Title: Icam2 (Intercellular adhesion molecule 2), Mus musculus

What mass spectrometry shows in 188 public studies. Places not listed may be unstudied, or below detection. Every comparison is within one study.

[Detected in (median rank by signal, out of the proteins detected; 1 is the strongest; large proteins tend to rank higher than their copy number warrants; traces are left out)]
* kidney glomerulus: no. 110 of 8800 (1 study)
* glomerular endothelial cells: no. 210 of 4000 (1 study)
* bEnd.3 cells: no. 250 of 5300 (2 studies, 160 to 340)
* peritoneal macrophages: no. 460 of 6800 (1 study)
* lung endothelial cells: no. 190 of 900 (1 study)
* glomerulus: no. 430 of 4200 (5 studies, 140 to 1800)
* skeletal muscle endothelial cells: no. 220 of 810 (1 study)
* glomeruli: no. 820 of 9700 (1 study)
* heart endothelial cells: no. 240 of 820 (1 study)
* peritoneal exudate cells: no. 710 of 4700 (1 study)
* lung: no. 920 of 5400 (20 studies, middle half 590 to 1600)
* urine: no. 650 of 2000 (1 study)
* blood plasma: no. 480 of 1100 (5 studies, 350 to 840)
* brain endothelial cells: no. 970 of 4300 (5 studies, 300 to 1900)
* superior mesenteric artery: no. 820 of 2400 (1 study)
* posterior presomitic mesoderm: no. 1600 of 7800 (1 study)
* IMG microglial cells: no. 1700 of 7700 (2 studies, 1000 to 2500)
* thymus: no. 1800 of 7800 (3 studies, 1600 to 1900)
* liver sinusoidal endothelial cells: no. 1600 of 6500 (1 study)
* somites: no. 1800 of 7800 (1 study)
* Neuro-2a cells: no. 1800 of 7200 (2 studies, 1100 to 2400)
* mesangial cells: no. 1200 of 3500 (1 study)
* cerebral microvessels: no. 1000 of 2300 (1 study)
* liver endothelial cells: no. 1400 of 4100 (1 study)
* anterior presomitic mesoderm: no. 2000 of 7800 (1 study)
* intestine: no. 2000 of 7600 (3 studies, 1700 to 4500)
* subcutaneous adipose tissue: no. 2300 of 8700 (1 study)
* thoracic aorta: no. 2200 of 7900 (1 study)
* lung neutrophils: no. 1600 of 3800 (1 study)
* peritoneal mast cells: no. 1800 of 4700 (1 study)
* hematopoietic progenitor cells: no. 2200 of 6600 (1 study)
* gonadal white adipocytes: no. 2400 of 7600 (1 study)
* bone marrow pro/pre-B cells: no. 1800 of 4200 (1 study)
* visceral adipose tissue: no. 2700 of 8700 (1 study)
* adipose tissue: no. 2300 of 6500 (1 study)
* brown adipose tissue: no. 2300 of 6000 (5 studies, 1800 to 3000)
* preMegE bone marrow progenitors: no. 1900 of 4200 (1 study)
* aorta: no. 2000 of 4400 (3 studies, 1400 to 2600)
* right atrium: no. 2300 of 5500 (2 studies, 1500 to 3100)
* T cells: no. 2400 of 6100 (1 study)
* epididymal white adipose tissue: no. 2500 of 6700 (2 studies, 2300 to 2800)
* activated B cells: no. 2700 of 7800 (2 studies, 2000 to 3400)
* Hoxb8 progenitor cells: no. 2100 of 4800 (1 study)
* lung tumor: no. 2200 of 5000 (2 studies, 1700 to 2700)
* cardiac outflow tract: no. 2500 of 6200 (1 study)
* skeletal muscle: no. 2500 of 6500 (3 studies, 2000 to 2800)
* heart: no. 2100 of 4600 (19 studies, middle half 1900 to 2500)
* cardiomyocytes: no. 2400 of 5800 (2 studies, 820 to 4000)
* cardiac endothelial cells: no. 1500 of 2100 (1 study)
* left atrium: no. 2300 of 5300 (2 studies, 1500 to 3200)
* induced regulatory T cells: no. 2000 of 3800 (1 study)
* Hoxb8-FL cells: no. 1700 of 2600 (1 study)
* T-cell blasts: no. 2100 of 4100 (1 study)
* preCFU-E bone marrow progenitors: no. 2200 of 4400 (1 study)
* gonadal adipose tissue: no. 2700 of 6400 (1 study)
* spleen: no. 3000 of 7800 (8 studies, middle half 2800 to 3200)
* circle of Willis: no. 2200 of 4000 (1 study)
* subcutaneous white adipose tissue: no. 2700 of 6100 (3 studies, 2400 to 3000)
* femur: no. 2800 of 6200 (1 study)
* Ba/F3 cells: no. 2600 of 5300 (2 studies, 1800 to 3400)
* kidney: no. 2900 of 6600 (12 studies, middle half 2500 to 3100)
* spleen B cells: no. 2800 of 5900 (2 studies)
* blood progenitor cells: no. 3400 of 8300 (1 study)
* forearm bone: no. 3000 of 6400 (1 study)
* jejunum: no. 3300 of 7600 (2 studies, 2800 to 3800)
* kidney tubules: no. 3000 of 6100 (2 studies, 2700 to 3300)
* J774A.1 cells: no. 3000 of 5900 (1 study)
* soleus muscle: no. 2700 of 4900 (4 studies, 2200 to 3000)
* natural killer cells: no. 2700 of 4600 (1 study)
* bone marrow: no. 3400 of 7600 (2 studies, 2800 to 4000)
* pancreas: no. 3500 of 7900 (1 study)
* CD4+ T cells: no. 3300 of 7100 (6 studies, 1900 to 4000)
* blood myeloid cells: no. 3100 of 6000 (1 study)
* left ventricle: no. 2800 of 4900 (4 studies, 1200 to 3100)
* pelvis: no. 3200 of 6100 (1 study)
* BMA3.1A7 cells: no. 3100 of 5500 (1 study)
* right ventricle: no. 2900 of 4900 (3 studies, 1400 to 3000)
* liver-recruited macrophages: no. 2900 of 4600 (1 study)
* heart left ventricle: no. 2900 of 4700 (2 studies, 2500 to 3300)
* γδT17 cells: no. 3400 of 6100 (1 study)
* embryo head: no. 3900 of 7400 (1 study)
* CD8+ T cells: no. 3700 of 6800 (8 studies, middle half 3600 to 3900)
* diaphragm: no. 3600 of 6100 (1 study)
* immortalized bone marrow-derived macrophages: no. 3700 of 6300 (1 study)
* stomach: no. 4100 of 7700 (3 studies, 3600 to 4100)
* B cells: no. 3900 of 6800 (2 studies, 3300 to 4500)
* sciatic nerve: no. 3900 of 7000 (3 studies, 3400 to 4300)
* bone marrow inflammatory monocytes: no. 3900 of 6700 (1 study)
* AML cells: no. 3600 of 5600 (1 study)
* hippocampus: no. 4100 of 6800 (1 study)
* bone marrow-derived macrophages: no. 4000 of 6300 (3 studies, 3100 to 4000)
* ovary: no. 4200 of 6900 (2 studies, 3600 to 4800)
* dorsal root ganglion: no. 4700 of 8800 (2 studies, 4200 to 5200)
* liver: no. 4600 of 8200 (8 studies, middle half 4000 to 5000)
* forebrain: no. 4600 of 7600 (1 study)
* lymph node T cells: no. 4400 of 7000 (1 study)
* cortex: no. 4500 of 6700 (1 study)
* Th2 cells: no. 4600 of 7100 (1 study)
* colon: no. 5400 of 9400 (2 studies, 5400 to 5500)
* large intestine: no. 4900 of 7300 (1 study)
* brain: no. 6700 of 11000 (1 study)

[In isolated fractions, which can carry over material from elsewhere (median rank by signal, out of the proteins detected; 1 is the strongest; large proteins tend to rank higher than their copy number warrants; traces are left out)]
* T-cell blasts, T-cell immunological synaptosomes: no. 110 of 3300 (1 study)
* small intestinal epithelial cells, membranes: no. 160 of 6400 (1 study)
* M1 myeloid leukemia cells, cell surface: no. 67 of 800 (1 study)
* brain microvessels, microvascular fragments: no. 260 of 9100 (1 study)
* T-cell blasts, exosomes: no. 270 of 3100 (1 study)
* dermal microvascular endothelial cells, extracellular vesicles: no. 350 of 3300 (1 study)
* small intestinal epithelial cells, cytosol: no. 680 of 4900 (1 study)
* brain endothelial cells, extracellular vesicles: no. 690 of 4900 (1 study)
* lung, nuclear extract: no. 960 of 7400 (1 study)
* lung, integral membranes: no. 600 of 2200 (1 study)
* lung, extracellular vesicles: no. 680 of 2600 (1 study)
* induced regulatory T cells, cell surface: no. 670 of 2400 (1 study)
* bone marrow, cytoplasm: no. 2000 of 8000 (1 study)
* bone marrow, membranes: no. 2100 of 8500 (1 study)
* gonadal white adipocytes, culture medium: no. 2000 of 6900 (1 study)

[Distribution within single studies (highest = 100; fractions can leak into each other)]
* glomerular endothelial cells 100, mesangial cells 11
* lung 100, thymus 18, spleen 3, kidney 1
* kidney 100, liver 50, brain 37
* lung 100, heart 33, subcutaneous white adipose tissue 22, skeletal muscle 22, down to brain 7

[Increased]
* splenic CD23+ B cells from mice, purified and stimulated in vitro; TLR9 ligand added vs none, in wild-type B cells stimulated with anti-IgM and anti-CD40: 1.3× (n=4)
* splenic CD23+ B cells from mice, purified and stimulated in vitro; TLR9 ligand added vs none, in Rock1 knockout B cells stimulated with anti-IgM and anti-CD40: 1.3× (n=4)
* CD8 T cells from spleen of mice; Ant2 knockout vs wild type: quantified only in Ant2 knockout (n=5)
* inguinal white adipose tissue of adult male C57BL/6J mice; high-fat diet-induced obesity vs chow-fed control: 1.7× (n=5)
* left ventricle of adult mice; high-fat diet, L-NAME and chronic hypoxia vs standard chow diet: 1.7× (n=5)
* cultured primary mouse mast cells; IL-4 and IL-33 vs untreated: 2.3× (n=4)
* serum-free conditioned medium of mouse RAW264.7 macrophage cells; DMXAA (4 h) vs DMSO: 4.2× (n=3)
* right ventricle of adult mice; high-fat diet, L-NAME and chronic hypoxia vs standard chow diet: 1.8× (n=4)
* right ventricle of adult mice; chronic hypoxia vs standard chow diet (normoxia): 1.7× (n=4)

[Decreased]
* splenic follicular B cells from mice, sorted and activated in culture with anti-IgM and IL-4 for 24 h; Myc knockout vs control: 1.7× (n=3)
* primary B cells from mouse lymph nodes; activated vs naive: 1.6× (n=3)
* B cells purified from lymph nodes of adult C57BL/6 mice; anti-CD40 + IL-4 (40 h) vs naive: 1.7× (n=3)
* B cells purified from lymph nodes of adult C57BL/6 mice; anti-IgM (40 h) vs naive: 1.7× (n=3)
* B cells purified from lymph nodes of adult C57BL/6 mice; anti-IgM + anti-CD40 (40 h) vs naive: 2.5× (n=3)
* B cells purified from lymph nodes of adult C57BL/6 mice; anti-IgM + anti-CD40 + IL-4 (40 h) vs naive: 3.6× (n=3)
* B cells purified from lymph nodes of adult C57BL/6 mice; anti-IgM + IL-4 (40 h) vs naive: 3.1× (n=3)
* blood plasma of aged female C57BL/6J mice; HFpEF model (high-fat diet plus angiotensin II, vehicle) vs sham control on chow: 2.3× (n=6)
* sorted CD45-intermediate B220-intermediate IgM-negative pro- and pre-B cell precursors from bone marrow of mice; leukemia with heterozygous mutant IL7R vs control pro/pre-B cells: 2.7× (n=3)
* sorted CD45-intermediate B220-intermediate IgM-negative pro- and pre-B cell precursors from bone marrow of mice; leukemia with homozygous mutant IL7R vs control pro/pre-B cells: 1.6× (n=3)
* primary CD4+ T cells from mice transduced with a Foxk1 vector vs primary CD4+ T cells from mice transduced with an empty vector; FOXK1 overexpression vs empty vector, non-stimulated: 1.5× (n=4)
* primary CD4+ T cells from mice transduced with a Foxk1 vector vs primary CD4+ T cells from mice transduced with an empty vector; FOXK1 overexpression vs empty vector, both activated with CD3/CD28 for 24 h: 1.7× (n=4)
* primary CD4+ T cells from mice transduced with a Foxk1 vector vs primary CD4+ T cells from mice transduced with an empty vector; FOXK1 overexpression vs empty vector, both activated with CD3/CD28 for 48 h: 1.9× (n=4)
* medium conditioned for 24 h by gonadal white adipose tissue adipocytes from high-fat-diet-fed mice; medium from Atg7 knockout adipocytes vs medium from wild type adipocytes, both on high-fat diet: 3.2× (n=4)
* neutrophils differentiated from mouse Hoxb8 cells for 4 days vs mouse Hoxb8 cell-derived progenitors, before differentiation; day 4 neutrophils vs day 0 progenitors, control cells: 5.1× (n=3)
* immortalized adult-derived mouse microglial (IMG) cells; LPS (24 h) vs untreated, in wild type cells: 1.6× (n=3)
* immortalized adult-derived mouse microglial (IMG) cells; LPS (24 h) vs untreated, in Kdm5b knockout cells: 1.6× (n=3)
* lung tissue of mice; bleomycin vs saline, in Vcan heterozygous mice: 1.5× (n=3)
* cultured primary mouse mast cells; IgE and IL-33 vs untreated: 1.6× (n=4)
* naive CD4+ T cells purified from spleens of mice; 24 h activation with anti-CD3/CD28 vs resting, young mice: 2.7× (n=3)
* primary hepatocytes isolated from liver of adult male C57BL/6NTac mice and 2D-cultured vs liver of adult male C57BL/6NTac mice; 24 h 2D culture of primary hepatocytes vs whole liver: quantified only in Liver (n=8)

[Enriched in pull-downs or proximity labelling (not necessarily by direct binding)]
* streptavidin pull-downs of V5-FZD4-BioID from mouse bEnd.3 brain endothelial cells vs streptavidin pull-downs of GFP-BioID from mouse bEnd.3 brain endothelial cells; FZD4-BioID pull-down vs GFP-BioID pull-down: 2.7× (n=2)
* streptavidin pull-downs of biotin-tagged proteins from OT-1 CD8+ T cells on DNA tension probe surfaces presenting pMHC N4; lock-HRP conjugate vs unlinked lock and HRP mixture, on pMHC N4 probes: 4× (n=3)
* acyl-biotin exchange pull-downs from immortalized mouse bone marrow-derived macrophages; hydroxylamine-treated vs no-hydroxylamine control, untreated cells: quantified only in untreated HA+ (n=3)
* acyl-biotin exchange pull-downs from immortalized mouse bone marrow-derived macrophages; hydroxylamine-treated vs no-hydroxylamine control, LPS-stimulated cells: quantified only in LPS HA+ (n=3)

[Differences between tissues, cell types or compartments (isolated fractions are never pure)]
* Mus musculus; brain capillary fraction vs whole brain lysate: 36× higher (n=4)
* Mus musculus; isolated brain endothelial cells vs full brain tissue: 6.5× higher (n=4)
* Mus musculus; kidney vs brain: 2.7× higher (n=2)
* Mus musculus nuclear extract; kidney vs liver, ZT4: 8× higher (n=3)
* Mus musculus; lung vs kidney: 75× higher (n=3)
* Mus musculus; mesangial cells vs endothelial cells: 7.4× lower (n=5)
* Mus musculus; sorted mast cells vs total peritoneal exudate cells: 2.3× lower (n=6)
* Mus musculus; pDC vs cDC2: 2.4× lower (n=4)
* Mus musculus T-cell blasts; TIS vs parental cell lysate: 130× higher (n=3)
* Mus musculus T-cell blasts; exosomes vs parental cell lysate: 49× higher (n=3)
* Mus musculus T-cell blasts; TIS vs parental cell lysate: 87× higher (n=3)
* Mus musculus T-cell blasts; exosomes vs parental cell lysate: 23× higher (n=3)
* Mus musculus; thymus vs spleen: 3.4× higher (n=3)